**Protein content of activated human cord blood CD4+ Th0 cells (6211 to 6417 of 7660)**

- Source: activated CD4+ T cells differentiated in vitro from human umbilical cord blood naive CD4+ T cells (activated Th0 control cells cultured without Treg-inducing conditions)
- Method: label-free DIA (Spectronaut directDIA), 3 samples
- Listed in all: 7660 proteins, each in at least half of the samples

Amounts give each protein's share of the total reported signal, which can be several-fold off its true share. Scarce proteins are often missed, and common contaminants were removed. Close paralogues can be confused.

| gene | protein name | share (ppm) | detected in |
| --- | --- | --- | --- |
| ZHX2 | Zinc fingers and homeoboxes protein 2 | 2.2 | 3/3 |
| SPC25 | Kinetochore protein Spc25 | 2.2 | 3/3 |
| ZHX1 | Zinc fingers and homeoboxes protein 1 | 2.2 | 3/3 |
| NEIL2 | Endonuclease 8-like 2 | 2.2 | 3/3 |
| GSK3A | Glycogen synthase kinase-3 alpha | 2.2 | 3/3 |
| TGFBR3 | Transforming growth factor beta receptor type 3 | 2.2 | 3/3 |
| BCL10 | B-cell lymphoma/leukemia 10 | 2.2 | 3/3 |
| APOB | Apolipoprotein B-100 | 2.2 | 3/3 |
| RPUSD2 | Pseudouridylate synthase RPUSD2 | 2.2 | 3/3 |
| SPR | Sepiapterin reductase | 2.2 | 3/3 |
| NFKBIL1 | NF-kappa-B inhibitor-like protein 1 | 2.1 | 3/3 |
| FXYD5 | FXYD domain-containing ion transport regulator 5 | 2.1 | 3/3 |
| SNAPC4 | snRNA-activating protein complex subunit 4 | 2.1 | 3/3 |
| PTPN22 | Tyrosine-protein phosphatase non-receptor type 22 | 2.1 | 3/3 |
| KCNQ5 | Potassium voltage-gated channel subfamily KQT member 5 | 2.1 | 3/3 |
| RAB23 | Ras-related protein Rab-23 | 2.1 | 3/3 |
| CENPK | Centromere protein K | 2.1 | 3/3 |
| ARHGEF18 | Rho guanine nucleotide exchange factor 18 | 2.1 | 3/3 |
| PLXND1 | Plexin-D1 | 2.1 | 3/3 |
| ELF2 | ETS-related transcription factor Elf-2 | 2.1 | 3/3 |
| SPECC1L | Cytospin-A | 2.1 | 3/3 |
| PDIK1L | Serine/threonine-protein kinase PDIK1L | 2.1 | 3/3 |
| ST8SIA4 | CMP-N-acetylneuraminate-poly-alpha-2,8-sialyltransferase | 2.1 | 3/3 |
| ADCY9 | Adenylate cyclase type 9 | 2.1 | 3/3 |
| MARF1 | Meiosis regulator and mRNA stability factor 1 | 2.1 | 3/3 |
| CPNE2 | Copine-2 | 2.1 | 3/3 |
| SCAMP1 | Secretory carrier-associated membrane protein 1 | 2.1 | 3/3 |
| PDXP | Chronophin | 2.1 | 3/3 |
| ARID5A | AT-rich interactive domain-containing protein 5A | 2.1 | 3/3 |
| SCOC | Short coiled-coil protein | 2.1 | 3/3 |
| NUDT6 | Nucleoside diphosphate-linked moiety X motif 6 | 2.1 | 3/3 |
| C14orf93 | Uncharacterized protein C14orf93 | 2.1 | 3/3 |
| CLGN | Calmegin | 2.1 | 3/3 |
| RANBP17 | Ran-binding protein 17 | 2.1 | 3/3 |
| BTN3A2 | Butyrophilin subfamily 3 member A2 | 2.1 | 3/3 |
| TBC1D2B | TBC1 domain family member 2B | 2.1 | 3/3 |
| ZNG1B/ZNG1A | Zinc-regulated GTPase metalloprotein activator 1B | 2.1 | 3/3 |
| ASAP1 | Arf-GAP with SH3 domain, ANK repeat and PH domain-containing protein 1 | 2.1 | 3/3 |
| P4HTM | Transmembrane prolyl 4-hydroxylase | 2.1 | 3/3 |
| UBR2 | E3 ubiquitin-protein ligase UBR2 | 2.1 | 3/3 |
| EIPR1 | EARP and GARP complex-interacting protein 1 | 2.1 | 3/3 |
| SLC35B1 | Solute carrier family 35 member B1 | 2.1 | 3/3 |
| MLST8 | Target of rapamycin complex subunit LST8 | 2.1 | 3/3 |
| FANCA | Fanconi anemia group A protein | 2.1 | 3/3 |
| CCDC43 | Coiled-coil domain-containing protein 43 | 2.1 | 3/3 |
| SZRD1 | SUZ RNA-binding domain-containing | 2.1 | 3/3 |
| MPC1 | Mitochondrial pyruvate carrier 1 | 2.1 | 3/3 |
| FTO | Alpha-ketoglutarate-dependent dioxygenase FTO | 2.1 | 3/3 |
| GIMAP2 | GTPase IMAP family member 2 | 2.1 | 3/3 |
| NNAT | Neuronatin | 2.1 | 3/3 |
| SFMBT1 | Scm-like with four MBT domains protein 1 | 2.1 | 3/3 |
| CASP2 | Caspase-2 | 2.1 | 3/3 |
| CEP85L | Centrosomal protein of 85 kDa-like | 2.1 | 3/3 |
| MAP4K5 | Mitogen-activated protein kinase kinase kinase kinase 5 | 2.1 | 3/3 |
| PDCD1 | Programmed cell death protein 1 | 2.1 | 3/3 |
| SLC27A3 | Long-chain fatty acid transport protein 3 | 2.1 | 3/3 |
| ZNF48 | Zinc finger protein 48 | 2.1 | 3/3 |
| SSBP2/SSBP3 | Single-stranded DNA-binding protein 2 | 2.1 | 3/3 |
| NAPRT | Nicotinate phosphoribosyltransferase | 2.1 | 3/3 |
| ELP4 | Elongator complex protein 4 | 2.1 | 3/3 |
| TMEM87B | Transmembrane protein 87B | 2.1 | 3/3 |
| HOMEZ | Homeobox and leucine zipper protein Homez | 2.1 | 3/3 |
| CRISPLD1 | Cysteine-rich secretory protein LCCL domain-containing 1 | 2.1 | 3/3 |
| RUNX2 | Runt-related transcription factor 2 | 2.1 | 3/3 |
| N4BP2 | NEDD4-binding protein 2 | 2.1 | 3/3 |
| TADA2A | Transcriptional adapter 2-alpha | 2.1 | 3/3 |
| ARSB | Arylsulfatase B | 2.1 | 3/3 |
| BCR | Breakpoint cluster region protein | 2.1 | 3/3 |
| NIPA1 | Magnesium transporter NIPA1 | 2.1 | 3/3 |
| ROCK2 | Rho-associated protein kinase 2 | 2.1 | 3/3 |
| MFSD14B | Hippocampus abundant transcript-like protein 1 | 2.1 | 3/3 |
| MIIP | Migration and invasion-inhibitory protein | 2.1 | 3/3 |
| APOC1 | Apolipoprotein C-I | 2.1 | 3/3 |
| UAP1 | UDP-N-acetylhexosamine pyrophosphorylase | 2.1 | 3/3 |
| NCOA7 | Nuclear receptor coactivator 7 | 2.1 | 3/3 |
| TSPYL2 | Testis-specific Y-encoded-like protein 2 | 2.1 | 3/3 |
| RESF1 | Retroelement silencing factor 1 | 2 | 3/3 |
| PLA2G15 | Lysosomal phospholipase A and acyltransferase | 2 | 3/3 |
| MASTL | Serine/threonine-protein kinase greatwall | 2 | 3/3 |
| IGHMBP2 | DNA-binding protein SMUBP-2 | 2 | 3/3 |
| STK40 | Serine/threonine-protein kinase 40 | 2 | 3/3 |
| IRF2BP2 | Interferon regulatory factor 2-binding protein 2 | 2 | 3/3 |
| TRBV10-3 | T cell receptor beta variable 10-3 | 2 | 3/3 |
| FZR1 | Fizzy-related protein homolog | 2 | 3/3 |
| SVIL | Supervillin | 2 | 3/3 |
| STK3 | Serine/threonine-protein kinase 3 | 2 | 3/3 |
| C2orf68 | UPF0561 protein C2orf68 | 2 | 3/3 |
| ERN1 | Serine/threonine-protein kinase/endoribonuclease IRE1 | 2 | 3/3 |
| CFAP97 | Cilia- and flagella-associated protein 97 | 2 | 3/3 |
| MBNL2 | Muscleblind-like protein 2 | 2 | 3/3 |
| NRROS | Transforming growth factor beta activator LRRC33 | 2 | 3/3 |
| WDR37 | WD repeat-containing protein 37 | 2 | 3/3 |
| MAPK14 | Mitogen-activated protein kinase 14 | 2 | 3/3 |
| TSPYL1 | Testis-specific Y-encoded-like protein 1 | 2 | 3/3 |
| IGSF3 | Immunoglobulin superfamily member 3 | 2 | 3/3 |
| ARL4C | ADP-ribosylation factor-like protein 4C | 2 | 3/3 |
| RASA4 | Ras GTPase-activating protein 4 | 2 | 3/3 |
| ACAD11 | Acyl-CoA dehydrogenase family member 11 | 2 | 3/3 |
| ITPKB | Inositol-trisphosphate 3-kinase B | 2 | 3/3 |
| DBF4 | Protein DBF4 homolog A | 2 | 3/3 |
| SMG7 | Nonsense-mediated mRNA decay factor SMG7 | 2 | 3/3 |
| SH3RF2 | E3 ubiquitin-protein ligase SH3RF2 | 2 | 3/3 |
| KDM5C | Lysine-specific demethylase 5C | 2 | 3/3 |
| NAA16 | N-alpha-acetyltransferase 16, NatA auxiliary subunit | 2 | 3/3 |
| CEP76 | Centrosomal protein of 76 kDa | 2 | 3/3 |
| TBC1D13 | TBC1 domain family member 13 | 2 | 3/3 |
| MBTD1 | MBT domain-containing protein 1 | 2 | 3/3 |
| POP7 | Ribonuclease P protein subunit p20 | 2 | 3/3 |
| ANKRD46 | Ankyrin repeat domain-containing protein 46 | 2 | 3/3 |
| FCSK | L-fucose kinase | 2 | 3/3 |
| BTN2A1 | Butyrophilin subfamily 2 member A1 | 2 | 3/3 |
| TPGS1 | Tubulin polyglutamylase complex subunit 1 | 2 | 3/3 |
| BAG1 | BAG family molecular chaperone regulator 1 | 2 | 3/3 |
| RFX7 | DNA-binding protein RFX7 | 2 | 3/3 |
| TMEM39A | Transmembrane protein 39A | 2 | 3/3 |
| HECTD1 | E3 ubiquitin-protein ligase HECTD1 | 2 | 3/3 |
| UCK1 | Uridine-cytidine kinase 1 | 2 | 3/3 |
| PSME4 | Proteasome activator complex subunit 4 | 2 | 3/3 |
| WBP1L | WW domain binding protein 1-like | 2 | 3/3 |
| TRAV8-3 | T cell receptor alpha variable 8-3 | 2 | 3/3 |
| SHARPIN | Sharpin | 2 | 3/3 |
| DCUN1D1 | DCN1-like protein 1 | 2 | 3/3 |
| CRACR2A | EF-hand calcium-binding domain-containing protein 4B | 2 | 3/3 |
| PLCB2 | 1-phosphatidylinositol 4,5-bisphosphate phosphodiesterase beta-2 | 2 | 3/3 |
| CD33 | Myeloid cell surface antigen CD33 | 2 | 3/3 |
| NLRC3 | NLR family CARD domain-containing protein 3 | 2 | 3/3 |
| PLCD1 | 1-phosphatidylinositol 4,5-bisphosphate phosphodiesterase delta-1 | 2 | 3/3 |
| EXOC6 | Exocyst complex component 6 | 2 | 3/3 |
| BIRC6 | Dual E2 ubiquitin-conjugating enzyme/E3 ubiquitin-protein ligase BIRC6 | 2 | 3/3 |
| RFXAP | Regulatory factor X-associated protein | 2 | 3/3 |
| DUSP22 | Dual specificity protein phosphatase 22 | 2 | 3/3 |
| CD101 | Immunoglobulin superfamily member 2 | 2 | 3/3 |
| TYMP | Thymidine phosphorylase | 2 | 3/3 |
| CD58 | Lymphocyte function-associated antigen 3 | 2 | 3/3 |
| MFHAS1 | Malignant fibrous histiocytoma-amplified sequence 1 | 2 | 3/3 |
| GDPD1 | Lysophospholipase D GDPD1 | 1.9 | 3/3 |
| DONSON | Protein downstream neighbor of Son | 1.9 | 3/3 |
| VIPAS39 | Spermatogenesis-defective protein 39 homolog | 1.9 | 3/3 |
| TMEM129 | E3 ubiquitin-protein ligase TM129 | 1.9 | 3/3 |
| MND1 | Meiotic nuclear division protein 1 homolog | 1.9 | 3/3 |
| CHI3L2 | Chitinase-3-like protein 2 | 1.9 | 3/3 |
| SMG5 | Nonsense-mediated mRNA decay factor SMG5 | 1.9 | 3/3 |
| ZNF214 | Zinc finger protein 214 | 1.9 | 2/3 |
| INPPL1 | Phosphatidylinositol 3,4,5-trisphosphate 5-phosphatase 2 | 1.9 | 3/3 |
| KDM7A | Lysine-specific demethylase 7A | 1.9 | 3/3 |
| ARL15 | ADP-ribosylation factor-like protein 15 | 1.9 | 3/3 |
| VPS25 | Vacuolar protein-sorting-associated protein 25 | 1.9 | 3/3 |
| OTUD3 | OTU domain-containing protein 3 | 1.9 | 3/3 |
| SMYD3 | Histone-lysine N-methyltransferase SMYD3 | 1.9 | 3/3 |
| RNF214 | RING finger protein 214 | 1.9 | 3/3 |
| MTRF1L | Peptide chain release factor 1-like, mitochondrial | 1.9 | 3/3 |
| EME1 | Structure-specific endonuclease subunit EME1 | 1.9 | 3/3 |
| TMEM120B | Transmembrane protein 120B | 1.9 | 3/3 |
| PIK3C2B | Phosphatidylinositol 4-phosphate 3-kinase C2 domain-containing subunit beta | 1.9 | 3/3 |
| DLG3 | Disks large homolog 3 | 1.9 | 3/3 |
| MOSPD3 | Motile sperm domain-containing protein 3 | 1.9 | 3/3 |
| DPY30 | Protein dpy-30 homolog | 1.9 | 3/3 |
| TRAPPC6B | Trafficking protein particle complex subunit 6B | 1.9 | 3/3 |
| RPS6KA2 | Ribosomal protein S6 kinase alpha-2 | 1.9 | 3/3 |
| SREK1IP1 | Protein SREK1IP1 | 1.9 | 3/3 |
| TMEM62 | Transmembrane protein 62 | 1.9 | 3/3 |
| CASP1 | Caspase-1 | 1.9 | 3/3 |
| LYSMD3 | LysM and putative peptidoglycan-binding domain-containing protein 3 | 1.9 | 3/3 |
| NUDT7 | Peroxisomal coenzyme A diphosphatase NUDT7 | 1.9 | 3/3 |
| REV3L | DNA polymerase zeta catalytic subunit | 1.9 | 3/3 |
| GIGYF1 | GRB10-interacting GYF protein 1 | 1.9 | 3/3 |
| FLT3LG | Fms-related tyrosine kinase 3 ligand | 1.9 | 3/3 |
| KDM4A | Lysine-specific demethylase 4A | 1.9 | 3/3 |
| CTSH | Pro-cathepsin H | 1.9 | 3/3 |
| PSMC3IP | Homologous-pairing protein 2 homolog | 1.9 | 3/3 |
| MAP2K6 | Dual specificity mitogen-activated protein kinase kinase 6 | 1.9 | 3/3 |
| RBBP8 | DNA endonuclease RBBP8 | 1.9 | 3/3 |
| TMEM63B | Mechanosensitive cation channel TMEM63B | 1.9 | 3/3 |
| E4F1 | Transcription factor E4F1 | 1.9 | 3/3 |
| KLC2 | Kinesin light chain 2 | 1.9 | 3/3 |
| SUCO | SUN domain-containing ossification factor | 1.9 | 3/3 |
| SNUPN | Snurportin-1 | 1.9 | 3/3 |
| ZFYVE1 | Zinc finger FYVE domain-containing protein 1 | 1.9 | 3/3 |
| RIOK3 | Serine/threonine-protein kinase RIO3 | 1.9 | 3/3 |
| CRYZL1 | Quinone oxidoreductase-like protein 1 | 1.9 | 3/3 |
| EML2 | Echinoderm microtubule-associated protein-like 2 | 1.9 | 3/3 |
| GIMAP6 | GTPase IMAP family member 6 | 1.9 | 3/3 |
| PSRC1 | Proline/serine-rich coiled-coil protein 1 | 1.9 | 3/3 |
| GMNN | Geminin | 1.9 | 3/3 |
| IQGAP3 | Ras GTPase-activating-like protein IQGAP3 | 1.9 | 3/3 |
| ARHGAP26 | Rho GTPase-activating protein 26 | 1.9 | 3/3 |
| ZC3H3 | Zinc finger CCCH domain-containing protein 3 | 1.9 | 3/3 |
| RIGI | Antiviral innate immune response receptor RIG-I | 1.9 | 3/3 |
| ATAT1 | Alpha-tubulin N-acetyltransferase 1 | 1.9 | 3/3 |
| DENND10P1/DENND10 | Putative DENN domain-containing protein 10 B | 1.9 | 3/3 |
| TPRA1 | Transmembrane protein adipocyte-associated 1 | 1.9 | 3/3 |
| CDC34 | Ubiquitin-conjugating enzyme E2 R1 | 1.9 | 3/3 |
| SNX4 | Sorting nexin-4 | 1.9 | 3/3 |
| IRF7 | Interferon regulatory factor 7 | 1.9 | 3/3 |
| CCHCR1 | Coiled-coil alpha-helical rod protein 1 | 1.9 | 3/3 |
| FAM107B | Protein FAM107B | 1.9 | 3/3 |
| VPS41 | Vacuolar protein sorting-associated protein 41 homolog | 1.9 | 3/3 |
| DIS3L | DIS3-like exonuclease 1 | 1.9 | 3/3 |
| ZNF691 | Zinc finger protein 691 | 1.8 | 3/3 |
| MFSD9 | Major facilitator superfamily domain-containing protein 9 | 1.8 | 3/3 |
| CBLB | E3 ubiquitin-protein ligase CBL-B | 1.8 | 3/3 |
| RAB3A | Ras-related protein Rab-3A | 1.8 | 3/3 |
| NDUFV3 | NADH dehydrogenase [ubiquinone] flavoprotein 3, mitochondrial | 1.8 | 3/3 |
| PIAS2 | E3 SUMO-protein ligase PIAS2 | 1.8 | 3/3 |
| PHKG2 | Phosphorylase b kinase gamma catalytic chain, liver/testis isoform | 1.8 | 3/3 |
| BMPR2 | Bone morphogenetic protein receptor type-2 | 1.8 | 3/3 |
| RASA1 | Ras GTPase-activating protein 1 | 1.8 | 3/3 |